Title: Homo sapiens CD5 (T-cell surface glycoprotein CD5) [P06127]

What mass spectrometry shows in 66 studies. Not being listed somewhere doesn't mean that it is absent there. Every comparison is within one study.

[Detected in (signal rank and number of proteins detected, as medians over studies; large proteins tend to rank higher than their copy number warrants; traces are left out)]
* skull: #190 of 5100 (1 study)
* CD4+ CAR-T cells: #450 of 5100 (1 study)
* CD4+ T cells: #490 of 5200 (4 studies, 180 to 1400)
* CD8+ CAR-T cells: #670 of 6400 (1 study)
* memory T cells: #670 of 5500 (1 study)
* CD3+ T cells: #610 of 3100 (1 study)
* naive T cells: #860 of 5400 (1 study)
* induced regulatory T cells: #720 of 3500 (1 study)
* conventional CD4+ T cells: #670 of 3000 (1 study)
* regulatory T cells: #700 of 3100 (1 study)
* T cells: #840 of 3900 (6 studies, 530 to 940)
* CD4+CCR6+ T cells: #1000 of 5000 (1 study)
* MOLT-16 cells: #850 of 3400 (1 study)
* skull bone marrow: #980 of 4300 (1 study)
* pelvis bone marrow: #1100 of 5500 (1 study)
* activated CD4+ T cells: #930 of 3400 (1 study)
* vertebra bone marrow: #1300 of 5400 (1 study)
* umbilical cord blood: #850 of 2200 (1 study)
* HPB-ALL cells: #1000 of 3200 (1 study)
* vertebra: #1400 of 5700 (1 study)
* thymus: #1000 of 3100 (1 study)
* peripheral blood mononuclear cells: #1600 of 5500 (4 studies, 870 to 3300)
* CD8+ T cells: #1000 of 2400 (4 studies, 850 to 1800)
* PEER cells: #1300 of 3400 (1 study)
* MOLT-4 cells: #1700 of 5600 (2 studies, 1600 to 1700)
* ALL-SIL cells: #1300 of 3300 (1 study)
* chronic lymphocytic leukemia cells: #1500 of 3800 (3 studies, 900 to 1900)
* tonsil: #1700 of 5000 (1 study)
* Jurkat cells: #2000 of 6500 (12 studies, middle half 1900 to 2300)
* LOUCY cells: #1700 of 3600 (1 study)
* P12-ICHIKAWA cells: #1700 of 3300 (1 study)
* T-ALL cells: #2800 of 7500 (1 study)
* pelvis: #2400 of 5400 (1 study)
* CCRF-CEM cells: #2100 of 3600 (1 study)
* head and neck squamous cell carcinoma tumor: #3600 of 9200 (1 study)
* lymphoma cell lines: #4100 of 9100 (1 study)
* bronchoalveolar lavage fluid: #3100 of 4600 (1 study)
* melanoma: #3900 of 6100 (2 studies, 3300 to 4400)
* breast tumor: #4100 of 6700 (1 study)
* pancreatic tumor: #4800 of 7600 (1 study)
* lung: #6600 of 9800 (2 studies, 6000 to 7300)

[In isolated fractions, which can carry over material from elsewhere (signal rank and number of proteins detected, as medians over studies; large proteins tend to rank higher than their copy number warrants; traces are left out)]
* CD4+ T cells, cell surface: #8 of 420 (1 study)
* C91/PL cells, virions (Homo sapiens with Human T-lymphotropic virus 1): #39 of 2100 (1 study)
* SupT1 cells, virions (Homo sapiens with Human immunodeficiency virus 1): #25 of 370 (1 study)
* B cells, cell surface: #40 of 380 (1 study)
* regulatory T cells, extracellular vesicles: #84 of 840 (1 study)
* CD4+ T cells, extracellular vesicles: #95 of 1000 (1 study)
* B cells, cell surface (Homo sapiens with Human gammaherpesvirus 4): #75 of 410 (1 study)
* CD8+ T cells, extracellular vesicles: #96 of 580 (1 study)
* Jurkat cells, extracellular vesicles: #310 of 4100 (2 studies, 130 to 480)
* A3.01 cells, extracellular vesicles: #150 of 770 (1 study)
* Jurkat cells, SMA-resistant membranes: #370 of 1500 (1 study)

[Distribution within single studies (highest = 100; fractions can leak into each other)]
* HPB-ALL cells 100, COG-LL-317 cells 100, P12-ICHIKAWA cells 99, MOLT-16 cells 99, down to NALM-6 cells 11
* skull 100, vertebra 17, pelvis 15
* Jurkat cells 100
* H929 cells extracellular vesicles 100

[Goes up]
* large extracellular vesicles isolated from blood plasma of healthy adults | 7 days storage vs immediate processing, citrate tube | 13× (n=3)
* chronically stimulated human primary CD8+ T cells expanded in culture | TWS119 (7 µmol/L) vs DMSO | 2.2× (n=3)
* human Jurkat T cells | activation for 18 h vs unstimulated | 2.1× (n=3)

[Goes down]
* primary chronic lymphocytic leukemia B cells from peripheral blood of patients, cultured ex vivo | 96 h after BCR stimulation vs before stimulation | 2.1× (n=6)
* CD34-positive hematopoietic stem cells from mobilized peripheral blood of healthy donors, expanded in vitro | 14 days on 3D PDMS scaffolds vs day 0 | 1.7× (n=4)
* in vitro stimulated primary human T cells | chronic vs acute stimulation at day 6 | 2.2× (n=3)
* in vitro stimulated primary human T cells | chronic vs acute stimulation at day 8 | 1.6× (n=3)

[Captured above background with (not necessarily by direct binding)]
* pull-downs from human primary CD4+ T cells differentiated in culture into Th17 cells | anti-phospho-STAT3 (Y705) pull-down vs IgG control pull-down, scrambled siRNA | quantified only in Scrambled pSTAT3 (n=4)

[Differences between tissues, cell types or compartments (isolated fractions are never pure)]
* FACS-sorted T cell populations from peripheral blood of healthy adult volunteers | MAIT cells vs non-MAIT CD3+ T cells | 2.7× lower (n=3)
* FACS-sorted T cell populations from peripheral blood of healthy adult volunteers | MAIT cells vs non-MAIT CD8+ T cells | 2.6× lower (n=3)
* Homo sapiens CD4+ T cells | membrane/organelle fraction vs cytosol, resting cells | 3.7× higher (n=3)
* Homo sapiens | CD8+ T cells vs B cells | quantified only in CD8 T cells (n=4)
* extracellular vesicles from conditioned medium of human Jurkat cells | 100,000 g pellet vs 10,000 g pellet | 2.3× higher (n=3)
* Homo sapiens | monocytes vs CD8+ T cells | quantified only in CD8 T cells (n=4)
* Homo sapiens | skull vs pelvis | 6.6× higher (n=15)
* Homo sapiens | skull vs vertebra | 5.7× higher (n=15)

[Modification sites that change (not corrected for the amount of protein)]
* S439 phosphorylation (P06127): human Jurkat T cells | activation for 15 min vs unstimulated | 2.6× higher (n=3)
* S439 phosphorylation (P06127): human Jurkat T cells | activation for 18 h vs unstimulated | 3.2× higher (n=3)